== Tfb1m (Dimethyladenosine transferase 1, mitochondrial) in Rattus norvegicus ==

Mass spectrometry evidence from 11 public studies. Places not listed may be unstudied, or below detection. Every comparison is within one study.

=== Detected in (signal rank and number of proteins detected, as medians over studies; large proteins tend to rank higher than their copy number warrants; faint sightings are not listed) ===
INS-1 832/13 cells  no. 1800 of 3200 (1 study)
frontal cortex  no. 3400 of 6700 (1 study)
hippocampus  no. 4000 of 8900 (2 studies, 3200 to 4900)
kidney  no. 3800 of 7600 (2 studies, 3000 to 4500)
spinal cord  no. 3500 of 6000 (2 studies, 3200 to 3800)
INS-1E cells  no. 4600 of 10000 (1 study)
heart  no. 4200 of 6700 (1 study)
bone marrow mesenchymal stromal cells  no. 5100 of 7300 (1 study)

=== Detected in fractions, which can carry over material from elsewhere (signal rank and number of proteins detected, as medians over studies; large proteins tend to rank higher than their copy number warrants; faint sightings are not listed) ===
INS-1E cells, membranes  no. 2400 of 9300 (1 study)

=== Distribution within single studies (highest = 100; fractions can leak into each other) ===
fractions of INS-1E cells: membranes 100, nucleus 61, whole 35

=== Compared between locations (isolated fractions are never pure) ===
membrane fraction vs total lysate — Rattus norvegicus INS-1E cells — 2.3x higher (n=3)
nucleus vs total lysate — Rattus norvegicus INS-1E cells — 1.7x higher (n=3)